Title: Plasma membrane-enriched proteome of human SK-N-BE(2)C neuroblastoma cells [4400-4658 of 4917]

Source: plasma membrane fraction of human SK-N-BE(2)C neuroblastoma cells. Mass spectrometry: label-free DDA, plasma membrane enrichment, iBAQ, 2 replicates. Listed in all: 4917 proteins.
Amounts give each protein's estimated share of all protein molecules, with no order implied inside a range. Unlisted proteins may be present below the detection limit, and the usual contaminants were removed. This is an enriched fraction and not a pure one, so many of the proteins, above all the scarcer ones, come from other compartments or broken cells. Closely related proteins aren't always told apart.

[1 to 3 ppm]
{"symbol": "ABCD2", "accession": "Q9UBJ2", "usual location": "peroxisome"}
{"symbol": "ACAD11", "accession": "Q709F0", "usual location": "peroxisome and mitochondrion"}
{"symbol": "ADAMTS1", "accession": "Q9UHI8", "usual location": "secreted and extracellular space"}
{"symbol": "ADCK1", "accession": "Q86TW2", "usual location": "mitochondrion"}
{"symbol": "AGL", "accession": "P35573", "usual location": "cytoplasm"}
{"symbol": "AKAP13", "accession": "Q12802", "usual location": "cytoplasm and cytosol"}
{"symbol": "ALPL", "accession": "P05186", "usual location": "cell membrane and extracellular vesicle membrane"}
{"symbol": "ANKMY2", "accession": "Q8IV38", "usual location": "cell projection and cilium"}
{"symbol": "AP3B1", "accession": "O00203", "usual location": "cytoplasmic vesicle and clathrin-coated vesicle membrane"}
{"symbol": "APPL2", "accession": "Q8NEU8", "usual location": "early endosome membrane and nucleus"}
{"symbol": "ARAP3", "accession": "Q8WWN8", "usual location": "cytoplasm and cytoskeleton"}
{"symbol": "ARHGEF11", "accession": "O15085", "usual location": "cytoplasm and membrane"}
{"symbol": "ARHGEF40", "accession": "Q8TER5", "usual location": "cytoplasm"}
{"symbol": "ATP10D", "accession": "Q9P241", "usual location": "cell membrane and endoplasmic reticulum"}
{"symbol": "ATP9B", "accession": "O43861", "usual location": "Golgi"}
{"symbol": "B3GLCT", "accession": "Q6Y288", "usual location": "endoplasmic reticulum"}
{"symbol": "BARGIN/SH3BP1", "accession": "Q6ZT62", "usual location": "cell membrane and cytoplasm"}
{"symbol": "CAST", "accession": "P20810", "usual location": ""}
{"symbol": "CCDC88A", "accession": "Q3V6T2", "usual location": "cell membrane and cytoplasm"}
{"symbol": "CCNDBP1", "accession": "O95273", "usual location": "cytoplasm and nucleus"}
{"symbol": "CDC27", "accession": "P30260", "usual location": "nucleus and cytoplasm"}
{"symbol": "CENPF", "accession": "P49454", "usual location": "cytoplasm and perinuclear region"}
{"symbol": "CEP97", "accession": "Q8IW35", "usual location": "cytoplasm and cytoskeleton"}
{"symbol": "CNTN4", "accession": "Q8IWV2", "usual location": "cell membrane and secreted"}
{"symbol": "COG4", "accession": "Q9H9E3", "usual location": "cytoplasm and cytosol"}
{"symbol": "CRYBG3", "accession": "Q68DQ2", "usual location": ""}
{"symbol": "CYFIP2", "accession": "Q96F07", "usual location": "cytoplasm and nucleus"}
{"symbol": "DDX19B", "accession": "Q9UMR2", "usual location": "cytoplasm and nucleus"}
{"symbol": "DDX46", "accession": "Q7L014", "usual location": "nucleus and cajal body"}
{"symbol": "DDX55", "accession": "Q8NHQ9", "usual location": "nucleus and nucleoplasm"}
{"symbol": "DHX33", "accession": "Q9H6R0", "usual location": "nucleus and nucleolus"}
{"symbol": "DICER1", "accession": "Q9UPY3", "usual location": "cytoplasm and perinuclear region"}
{"symbol": "DNAJC6", "accession": "O75061", "usual location": "cytoplasmic vesicle and clathrin-coated vesicle"}
{"symbol": "DNAJC8", "accession": "O75937", "usual location": "nucleus"}
{"symbol": "DNMBP", "accession": "Q6XZF7", "usual location": "cytoplasm and Golgi"}
{"symbol": "EBF3", "accession": "Q9H4W6", "usual location": "nucleus"}
{"symbol": "EIF4ENIF1", "accession": "Q9NRA8", "usual location": "cytoplasm and p-body"}
{"symbol": "EPPK1", "accession": "P58107", "usual location": "cytoplasm and cytoskeleton"}
{"symbol": "EXOC6", "accession": "Q8TAG9", "usual location": "cytoplasm and perinuclear region"}
{"symbol": "FAM118A", "accession": "Q9NWS6", "usual location": "membrane"}
{"symbol": "GCLC", "accession": "P48506", "usual location": ""}
{"symbol": "GEMIN2", "accession": "O14893", "usual location": "nucleus and gem"}
{"symbol": "GMPPA", "accession": "Q96IJ6", "usual location": "cytoplasm"}
{"symbol": "GPRIN3", "accession": "Q6ZVF9", "usual location": ""}
{"symbol": "GTF2H1", "accession": "P32780", "usual location": "nucleus"}
{"symbol": "GTF3C3", "accession": "Q9Y5Q9", "usual location": "nucleus"}
{"symbol": "GTPBP6", "accession": "O43824", "usual location": ""}
{"symbol": "HGH1", "accession": "Q9BTY7", "usual location": ""}
{"symbol": "IFT80", "accession": "Q9P2H3", "usual location": "cytoplasm and cytoskeleton"}
{"symbol": "INTS7", "accession": "Q9NVH2", "usual location": "nucleus and chromosome"}
{"symbol": "IPO13", "accession": "O94829", "usual location": "cytoplasm and nucleus"}
{"symbol": "ISG20L2", "accession": "Q9H9L3", "usual location": "nucleus and nucleolus"}
{"symbol": "ITGB8", "accession": "P26012", "usual location": "cell membrane"}
{"symbol": "KCNH8", "accession": "Q96L42", "usual location": "membrane"}
{"symbol": "KIF3A", "accession": "Q9Y496", "usual location": "cytoplasm and cytoskeleton"}
{"symbol": "KNOP1", "accession": "Q1ED39", "usual location": "nucleus and nucleolus"}
{"symbol": "LAS1L", "accession": "Q9Y4W2", "usual location": "nucleus and nucleolus"}
{"symbol": "LIG1", "accession": "P18858", "usual location": "nucleus"}
{"symbol": "LMO7", "accession": "Q8WWI1", "usual location": ""}
{"symbol": "LONP2", "accession": "Q86WA8", "usual location": "peroxisome"}
{"symbol": "LRP11", "accession": "Q86VZ4", "usual location": "membrane"}
{"symbol": "LRRC24", "accession": "Q50LG9", "usual location": "membrane"}
{"symbol": "LRRC41", "accession": "Q15345", "usual location": ""}
{"symbol": "LRSAM1", "accession": "Q6UWE0", "usual location": "cytoplasm"}
{"symbol": "LUZP1", "accession": "Q86V48", "usual location": "cytoplasm and cytoskeleton"}
{"symbol": "MAGI1", "accession": "Q96QZ7", "usual location": "cell junction and tight junction"}
{"symbol": "MAGI3", "accession": "Q5TCQ9", "usual location": "cell membrane and cell junction"}
{"symbol": "MAP1A", "accession": "P78559", "usual location": "cytoplasm and cytoskeleton"}
{"symbol": "MAPRE3", "accession": "Q9UPY8", "usual location": "cytoplasm and cytoskeleton"}
{"symbol": "MRE11", "accession": "P49959", "usual location": "nucleus and chromosome"}
{"symbol": "MTCL2", "accession": "O94964", "usual location": "cytoplasm and cytoskeleton"}
{"symbol": "MTF2", "accession": "Q9Y483", "usual location": "nucleus"}
{"symbol": "MTG1", "accession": "Q9BT17", "usual location": "mitochondrion"}
{"symbol": "MYORG", "accession": "Q6NSJ0", "usual location": "nucleus and endoplasmic reticulum"}
{"symbol": "N4BP2", "accession": "Q86UW6", "usual location": "cytoplasm"}
{"symbol": "NELFCD", "accession": "Q8IXH7", "usual location": "nucleus"}
{"symbol": "NES", "accession": "P48681", "usual location": ""}
{"symbol": "NXPE3", "accession": "Q969Y0", "usual location": "secreted"}
{"symbol": "OGDHL", "accession": "Q9ULD0", "usual location": "mitochondrion"}
{"symbol": "ORC3", "accession": "Q9UBD5", "usual location": "nucleus and chromosome"}
{"symbol": "OSBP", "accession": "P22059", "usual location": "cytoplasm and cytosol"}
{"symbol": "PARP14", "accession": "Q460N5", "usual location": "nucleus and cytoplasm"}
{"symbol": "PDE3B", "accession": "Q13370", "usual location": "membrane"}
{"symbol": "PELO", "accession": "Q9BRX2", "usual location": "cytoplasm"}
{"symbol": "PHLDB1", "accession": "Q86UU1", "usual location": ""}
{"symbol": "PIK3C3", "accession": "Q8NEB9", "usual location": "midbody and late endosome"}
{"symbol": "PLCD3", "accession": "Q8N3E9", "usual location": "membrane and cytoplasm"}
{"symbol": "PLD1", "accession": "Q13393", "usual location": "cytoplasm and perinuclear region"}
{"symbol": "PLXDC2", "accession": "Q6UX71", "usual location": "membrane"}
{"symbol": "PNPLA2", "accession": "Q96AD5", "usual location": "lipid droplet and cell membrane"}
{"symbol": "PPOX", "accession": "P50336", "usual location": "mitochondrion"}
{"symbol": "PPP1R12C", "accession": "Q9BZL4", "usual location": "cytoplasm and cytoskeleton"}
{"symbol": "PPP6R2", "accession": "O75170", "usual location": "cytoplasm"}
{"symbol": "PRRC2A", "accession": "P48634", "usual location": "cytoplasm and nucleus"}
{"symbol": "PYGM", "accession": "P11217", "usual location": ""}
{"symbol": "QSOX1", "accession": "O00391", "usual location": "Golgi and secreted"}
{"symbol": "RAD50", "accession": "Q92878", "usual location": "nucleus and chromosome"}
{"symbol": "RASA2", "accession": "Q15283", "usual location": "cytoplasm and perinuclear region"}
{"symbol": "RASEF", "accession": "Q8IZ41", "usual location": "cytoplasm and perinuclear region"}
{"symbol": "RGPD3/RGPD4", "accession": "A6NKT7", "usual location": ""}
{"symbol": "RIMS2", "accession": "Q9UQ26", "usual location": "cell membrane and synapse"}
{"symbol": "RMND5A", "accession": "Q9H871", "usual location": "nucleus and nucleoplasm"}
{"symbol": "RPAP3", "accession": "Q9H6T3", "usual location": ""}
{"symbol": "SARS2", "accession": "Q9NP81", "usual location": "mitochondrion"}
{"symbol": "SENP3", "accession": "Q9H4L4", "usual location": "nucleus and nucleolus"}
{"symbol": "SLC26A11", "accession": "Q86WA9", "usual location": "cell membrane and lysosome"}
{"symbol": "SLC35C1", "accession": "Q96A29", "usual location": "Golgi"}
{"symbol": "SLC38A10", "accession": "Q9HBR0", "usual location": "membrane"}
{"symbol": "SLITRK5", "accession": "O94991", "usual location": "membrane"}
{"symbol": "SMAD4", "accession": "Q13485", "usual location": "cytoplasm and nucleus"}
{"symbol": "SNX13", "accession": "Q9Y5W8", "usual location": "early endosome membrane"}
{"symbol": "SNX19", "accession": "Q92543", "usual location": "early endosome membrane and cytoplasmic vesicle membrane"}
{"symbol": "STAG2", "accession": "Q8N3U4", "usual location": "nucleus and chromosome"}
{"symbol": "STK10", "accession": "O94804", "usual location": "cell membrane"}
{"symbol": "SWAP70", "accession": "Q9UH65", "usual location": "cytoplasm and cell membrane"}
{"symbol": "SYNJ1", "accession": "O43426", "usual location": "cytoplasm and perinuclear region"}
{"symbol": "THRAP3", "accession": "Q9Y2W1", "usual location": "nucleus and nucleoplasm"}
{"symbol": "TMCO3", "accession": "Q6UWJ1", "usual location": "membrane"}
{"symbol": "TMEFF1", "accession": "Q8IYR6", "usual location": "cell membrane"}
{"symbol": "TNKS1BP1", "accession": "Q9C0C2", "usual location": "nucleus and cytoplasm"}
{"symbol": "TRIM26", "accession": "Q12899", "usual location": "cytoplasm and nucleus"}
{"symbol": "TRIM33", "accession": "Q9UPN9", "usual location": "nucleus"}
{"symbol": "TRIM4", "accession": "Q9C037", "usual location": "cytoplasm"}
{"symbol": "TRIM9", "accession": "Q9C026", "usual location": "cytoplasm and cell projection"}
{"symbol": "TRMT2A", "accession": "Q8IZ69", "usual location": "cytoplasm and cytosol"}
{"symbol": "TSC2", "accession": "P49815", "usual location": "lysosome and cytoplasm"}
{"symbol": "TTC1", "accession": "Q99614", "usual location": ""}
{"symbol": "TYMS", "accession": "P04818", "usual location": "nucleus and cytoplasm"}
{"symbol": "TYSND1", "accession": "Q2T9J0", "usual location": "peroxisome"}
{"symbol": "UBAC1", "accession": "Q9BSL1", "usual location": "cytoplasm"}
{"symbol": "UBE3C", "accession": "Q15386", "usual location": ""}
{"symbol": "ULK3", "accession": "Q6PHR2", "usual location": "cytoplasm"}
{"symbol": "UNC93B1", "accession": "Q9H1C4", "usual location": "endoplasmic reticulum and endosome"}
{"symbol": "USP4", "accession": "Q13107", "usual location": "cytoplasm and nucleus"}
{"symbol": "UTRN", "accession": "P46939", "usual location": "postsynaptic cell membrane and cytoplasm"}
{"symbol": "VPS41", "accession": "P49754", "usual location": "endosome membrane and late endosome membrane"}
{"symbol": "VWA8", "accession": "A3KMH1", "usual location": "mitochondrion and peroxisome"}
{"symbol": "ZC3H14", "accession": "Q6PJT7", "usual location": "nucleus and cytoplasm"}
{"symbol": "ZCCHC3", "accession": "Q9NUD5", "usual location": "cytoplasm"}
{"symbol": "ZNF248/ZNF124/ZNF491/…", "accession": "Q8NDW4", "usual location": "nucleus"}
{"symbol": "ZNF512", "accession": "Q96ME7", "usual location": "nucleus"}
{"symbol": "ZNF598", "accession": "Q86UK7", "usual location": "cytoplasm and cytosol"}

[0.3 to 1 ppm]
{"symbol": "AAK1", "accession": "Q2M2I8", "usual location": "cell membrane and membrane"}
{"symbol": "ACO1", "accession": "P21399", "usual location": "cytoplasm and cytosol"}
{"symbol": "ADGRB2", "accession": "O60241", "usual location": "cell membrane and secreted"}
{"symbol": "AKAP11", "accession": "Q9UKA4", "usual location": "cytoplasm and cytoskeleton"}
{"symbol": "ANO8", "accession": "Q9HCE9", "usual location": "cell membrane"}
{"symbol": "AP5Z1", "accession": "O43299", "usual location": "cytoplasm and nucleus"}
{"symbol": "ARAP1", "accession": "Q96P48", "usual location": "cytoplasm and Golgi"}
{"symbol": "ARFGEF1", "accession": "Q9Y6D6", "usual location": "cytoplasm and perinuclear region"}
{"symbol": "ARHGAP18", "accession": "Q8N392", "usual location": "cytoplasm"}
{"symbol": "ARHGAP5", "accession": "Q13017", "usual location": "cytoplasm and cell membrane"}
{"symbol": "ASH2L", "accession": "Q9UBL3", "usual location": "nucleus"}
{"symbol": "BLTP1", "accession": "Q2LD37", "usual location": "cell membrane and endoplasmic reticulum"}
{"symbol": "BLTP2", "accession": "Q14667", "usual location": "cell membrane and endoplasmic reticulum"}
{"symbol": "CARMIL2", "accession": "Q6F5E8", "usual location": "cytoplasm and cytoskeleton"}
{"symbol": "CBL", "accession": "P22681", "usual location": "cytoplasm and cell membrane"}
{"symbol": "CC2D1A", "accession": "Q6P1N0", "usual location": "cytoplasm and nucleus"}
{"symbol": "CDC40", "accession": "O60508", "usual location": "nucleus"}
{"symbol": "CEP85", "accession": "Q6P2H3", "usual location": "cytoplasm and cytoskeleton"}
{"symbol": "CIT", "accession": "O14578", "usual location": "cytoplasm"}
{"symbol": "CLPX", "accession": "O76031", "usual location": "mitochondrion"}
{"symbol": "CMIP", "accession": "Q8IY22", "usual location": "nucleus and cytoplasm"}
{"symbol": "COG7", "accession": "P83436", "usual location": "Golgi"}
{"symbol": "CTTNBP2NL", "accession": "Q9P2B4", "usual location": "cell projection and lamellipodium"}
{"symbol": "DCAF1", "accession": "Q9Y4B6", "usual location": "cytoplasm and nucleus"}
{"symbol": "DCBLD1", "accession": "Q8N8Z6", "usual location": "membrane"}
{"symbol": "DCP1A", "accession": "Q9NPI6", "usual location": "cytoplasm and p-body"}
{"symbol": "DDX42", "accession": "Q86XP3", "usual location": "cytoplasm and nucleus"}
{"symbol": "DHX29", "accession": "Q7Z478", "usual location": "cytoplasm"}
{"symbol": "DMD", "accession": "P11532", "usual location": "cell membrane and sarcolemma"}
{"symbol": "EFL1", "accession": "Q7Z2Z2", "usual location": ""}
{"symbol": "ELMO2", "accession": "Q96JJ3", "usual location": "cytoplasm and cytosol"}
{"symbol": "ELP2", "accession": "Q6IA86", "usual location": "cytoplasm and nucleus"}
{"symbol": "EML5", "accession": "Q05BV3", "usual location": "cytoplasm and cytoskeleton"}
{"symbol": "EPS15", "accession": "P42566", "usual location": "cytoplasm and cell membrane"}
{"symbol": "ETNK1", "accession": "Q9HBU6", "usual location": "cytoplasm"}
{"symbol": "FADS3", "accession": "Q9Y5Q0", "usual location": "endoplasmic reticulum"}
{"symbol": "FAM91A1", "accession": "Q658Y4", "usual location": "Golgi and cytoplasmic vesicle"}
{"symbol": "FASTKD3", "accession": "Q14CZ7", "usual location": "mitochondrion"}
{"symbol": "FBXL2", "accession": "Q9UKC9", "usual location": "membrane"}
{"symbol": "FBXO30", "accession": "Q8TB52", "usual location": ""}
{"symbol": "FOXK1", "accession": "P85037", "usual location": "nucleus and cytoplasm"}
{"symbol": "GALNT16", "accession": "Q8N428", "usual location": "Golgi"}
{"symbol": "GIT1", "accession": "Q9Y2X7", "usual location": "cytoplasm and synapse"}
{"symbol": "GLE1", "accession": "Q53GS7", "usual location": "nucleus and cytoplasm"}
{"symbol": "GMPR2", "accession": "Q9P2T1", "usual location": ""}
{"symbol": "GTF2E1", "accession": "P29083", "usual location": "nucleus"}
{"symbol": "GUCY1A1", "accession": "Q02108", "usual location": "cytoplasm"}
{"symbol": "HDAC4", "accession": "P56524", "usual location": "nucleus and cytoplasm"}
{"symbol": "HDGFL2", "accession": "Q7Z4V5", "usual location": "nucleus and cytoplasm"}
{"symbol": "HEATR3", "accession": "Q7Z4Q2", "usual location": ""}
{"symbol": "HEATR5B", "accession": "Q9P2D3", "usual location": "cytoplasm and perinuclear region"}
{"symbol": "HPF1", "accession": "Q9NWY4", "usual location": "chromosome and nucleus"}
{"symbol": "IVD", "accession": "P26440", "usual location": "mitochondrion"}
{"symbol": "JAG2", "accession": "Q9Y219", "usual location": "membrane"}
{"symbol": "KIRREL2", "accession": "Q6UWL6", "usual location": "cell membrane"}
{"symbol": "KLHDC8B", "accession": "Q8IXV7", "usual location": "cytoplasm and midbody"}
{"symbol": "LACTB", "accession": "P83111", "usual location": "mitochondrion"}
{"symbol": "LAMA5", "accession": "O15230", "usual location": "secreted and extracellular space"}
{"symbol": "LPIN1", "accession": "Q14693", "usual location": "cytoplasm and cytosol"}
{"symbol": "LRCH1", "accession": "Q9Y2L9", "usual location": "cytoplasm"}
{"symbol": "LRP10", "accession": "Q7Z4F1", "usual location": "membrane and coated pit"}
{"symbol": "LTN1", "accession": "O94822", "usual location": "cytoplasm and cytosol"}
{"symbol": "MAP2K3", "accession": "P46734", "usual location": ""}
{"symbol": "MARK2", "accession": "Q7KZI7", "usual location": "cell membrane and cytoplasm"}
{"symbol": "MBTPS1", "accession": "Q14703", "usual location": "endoplasmic reticulum and Golgi"}
{"symbol": "MED17", "accession": "Q9NVC6", "usual location": "nucleus"}
{"symbol": "MIPEP", "accession": "Q99797", "usual location": "mitochondrion"}
{"symbol": "MSH3", "accession": "P20585", "usual location": ""}
{"symbol": "MTUS1", "accession": "Q9ULD2", "usual location": "mitochondrion and Golgi"}
{"symbol": "NFS1", "accession": "Q9Y697", "usual location": "mitochondrion and cytoplasm"}
{"symbol": "NOSIP", "accession": "Q9Y314", "usual location": "cytoplasm and nucleus"}
{"symbol": "NUP42", "accession": "O15504", "usual location": "nucleus and nuclear pore complex"}
{"symbol": "OSBPL11", "accession": "Q9BXB4", "usual location": "late endosome membrane and Golgi"}
{"symbol": "PCDH17", "accession": "O14917", "usual location": "cell membrane"}
{"symbol": "PCDHA6/PCDHA8", "accession": "Q9UN73", "usual location": "cell membrane and secreted"}
{"symbol": "PIK3C2A", "accession": "O00443", "usual location": "cell membrane and cytoplasmic vesicle"}
{"symbol": "PIK3CA", "accession": "P42336", "usual location": ""}
{"symbol": "PITRM1", "accession": "Q5JRX3", "usual location": "mitochondrion"}
{"symbol": "PKN1", "accession": "Q16512", "usual location": "cytoplasm and nucleus"}
{"symbol": "PLCD4", "accession": "Q9BRC7", "usual location": "membrane and nucleus"}
{"symbol": "PLXNB3", "accession": "Q9ULL4", "usual location": "cell membrane"}
{"symbol": "POLG", "accession": "P54098", "usual location": "mitochondrion"}
{"symbol": "POLR3A", "accession": "O14802", "usual location": "nucleus and cytoplasm"}
{"symbol": "PTPRN2", "accession": "Q92932", "usual location": "cytoplasmic vesicle and secretory vesicle membrane"}
{"symbol": "QTRT2", "accession": "Q9H974", "usual location": "cytoplasm and mitochondrion"}
{"symbol": "RALGAPB", "accession": "Q86X10", "usual location": ""}
{"symbol": "RAPH1", "accession": "Q70E73", "usual location": "cell membrane and cell projection"}
{"symbol": "RCOR1", "accession": "Q9UKL0", "usual location": "nucleus"}
{"symbol": "RHPN2", "accession": "Q8IUC4", "usual location": "cytoplasm and perinuclear region"}
{"symbol": "RIC8A", "accession": "Q9NPQ8", "usual location": "cytoplasm and cell cortex"}
{"symbol": "RICTOR", "accession": "Q6R327", "usual location": "cell membrane and endoplasmic reticulum"}
{"symbol": "RUNDC3B", "accession": "Q96NL0", "usual location": ""}
{"symbol": "SAFB2", "accession": "Q14151", "usual location": "cytoplasm and nucleus"}
{"symbol": "SDCCAG8", "accession": "Q86SQ7", "usual location": "cytoplasm and cytoskeleton"}
{"symbol": "SEC16A", "accession": "O15027", "usual location": "endoplasmic reticulum and Golgi"}
{"symbol": "SHC3", "accession": "Q92529", "usual location": ""}
{"symbol": "SKP2", "accession": "Q13309", "usual location": "cytoplasm and nucleus"}
{"symbol": "SLC12A6", "accession": "Q9UHW9", "usual location": "cell membrane and basolateral cell membrane"}
{"symbol": "SLK", "accession": "Q9H2G2", "usual location": "cytoplasm"}
{"symbol": "SRRM2", "accession": "Q9UQ35", "usual location": "nucleus"}
{"symbol": "STK3", "accession": "Q13188", "usual location": "cytoplasm and nucleus"}
{"symbol": "SYNE1", "accession": "Q8NF91", "usual location": "nucleus and cytoplasm"}
{"symbol": "TBC1D9B", "accession": "Q66K14", "usual location": "membrane"}
{"symbol": "TERF2", "accession": "Q15554", "usual location": "nucleus and chromosome"}
{"symbol": "TGFB1I1", "accession": "O43294", "usual location": "cell junction and focal adhesion"}
{"symbol": "TOM1L2", "accession": "Q6ZVM7", "usual location": ""}
{"symbol": "TRIM13", "accession": "O60858", "usual location": "endoplasmic reticulum"}
{"symbol": "TRPM4", "accession": "Q8TD43", "usual location": "cell membrane and endoplasmic reticulum"}
{"symbol": "TTK", "accession": "P33981", "usual location": ""}
{"symbol": "UBR3", "accession": "Q6ZT12", "usual location": "membrane"}
{"symbol": "URB2", "accession": "Q14146", "usual location": "nucleus and nucleolus"}
{"symbol": "USP24", "accession": "Q9UPU5", "usual location": ""}
{"symbol": "USP54", "accession": "Q70EL1", "usual location": ""}
{"symbol": "ZC3H4", "accession": "Q9UPT8", "usual location": "chromosome"}
{"symbol": "ZC3H7B", "accession": "Q9UGR2", "usual location": "nucleus"}
{"symbol": "ZFR", "accession": "Q96KR1", "usual location": "nucleus and cytoplasm"}
{"symbol": "ZMYM3", "accession": "Q14202", "usual location": "nucleus"}